Title: mtrr-1, Methionine synthase reductase, Caenorhabditis elegans

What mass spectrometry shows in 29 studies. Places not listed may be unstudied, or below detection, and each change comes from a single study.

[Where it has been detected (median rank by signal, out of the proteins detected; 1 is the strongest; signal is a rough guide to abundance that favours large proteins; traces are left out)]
  L4 larva — rank 560 of 6000 (1 study)
  young adult — rank 580 of 4900 (3 studies, 150 to 1000)
  whole animal — rank 570 of 4700 (4 studies, 340 to 1400)
  whole body — rank 720 of 5100 (8 studies, middle half 450 to 1800)
  whole organism — rank 860 of 4100 (6 studies, 550 to 1100)
  adult worm — rank 670 of 2100 (1 study)
  intestine — rank 830 of 2100 (1 study)
  larva — rank 1000 of 3300 (1 study)
  gravid adult — rank 1400 of 3400 (1 study)
  embryo — rank 1100 of 1900 (1 study)
  gonad — rank 1400 of 2500 (1 study)
  dauer larva — rank 1900 of 3100 (1 study)

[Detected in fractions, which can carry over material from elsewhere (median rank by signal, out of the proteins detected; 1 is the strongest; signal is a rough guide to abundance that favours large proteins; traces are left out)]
  whole-animal lysate, soluble fraction — rank 600 of 4000 (1 study)
  whole-animal lysate, insoluble fraction — rank 530 of 2700 (1 study)
  whole animal, insoluble fraction — rank 830 of 3900 (1 study)
  L4 larva, mitochondria — rank 1500 of 5900 (1 study)

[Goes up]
  L3 larvae (exiting dauer) vs dauer larvae [whole daf-2(e1370) mutant Caenorhabditis elegans larvae]: 6.9× (n=3)
  added Sip1 vs no added chaperone [insoluble fraction of lysate from non-synchronized hsp-17 deletion Caenorhabditis elegans heated at 37 °C]: 1.8× (n=4)

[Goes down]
  adult day 10 vs adult day 1 [single whole adult Caenorhabditis elegans worms]: 3.2× (n=10)
  adult day 5 vs adult day 1 [single whole adult Caenorhabditis elegans worms]: 2× (n=11)
  adult day 10 vs adult day 5 [single whole adult Caenorhabditis elegans worms]: 1.6× (n=10)
  day 6 vs day 0, wild type [insoluble protein aggregates from Caenorhabditis elegans]: 1.6× (n=3)
  ufd-3 mutant vs wild type [whole Caenorhabditis elegans worms]: 1.6× (n=3)
  daf-2(e1370) vs wild type, both at day 15 of adulthood [whole adult C. elegans worms]: 1.9× (n=4)
  Pseudomonas aeruginosa PA14 infection vs E. coli OP50 in npr-8 mutant worms [whole adult Caenorhabditis elegans npr-8 mutant worms]: 2.2× (n=5)

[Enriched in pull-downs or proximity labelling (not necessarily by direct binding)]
  Sip1 pull-down vs pre-immune serum control, at 37 °C [antiserum co-immunoprecipitations from lysate of mixed-stage Caenorhabditis elegans worms]: 3.6× (n=3)
  Hsp16.2 pull-down vs pre-immune serum control, at 37 °C [antiserum co-immunoprecipitations from lysate of mixed-stage Caenorhabditis elegans worms]: 4.2× (n=3)
  mitoUFD pull-down vs mitoGFP control pull-down [GFP-Trap pull-downs from mitochondrial fractions of Caenorhabditis elegans day 1 adults]: quantified only in mitoUFD bait (n=4)
  ENDU-2::EGFP pull-down vs control pull-down [anti-GFP immunoprecipitates from Caenorhabditis elegans animals]: quantified only in ENDU-2 IP (n=2)

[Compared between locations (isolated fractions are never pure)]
  gonad vs intestine, single-worm tissue [Caenorhabditis elegans]: 3.5× lower (n=6)